# receptor protein-tyrosine kinase (EPHA4), Sus scrofa

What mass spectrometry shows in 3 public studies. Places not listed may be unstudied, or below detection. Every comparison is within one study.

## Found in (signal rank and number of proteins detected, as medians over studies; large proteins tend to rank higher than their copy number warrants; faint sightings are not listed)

cerebrospinal fluid: no. 260 of 740 (1 study)
anterior pituitary cells: no. 1500 of 6400 (1 study)
caudate nucleus: no. 1800 of 5100 (1 study)
cerebral cortex: no. 1900 of 4600 (1 study)
endometrium: no. 3500 of 5100 (1 study)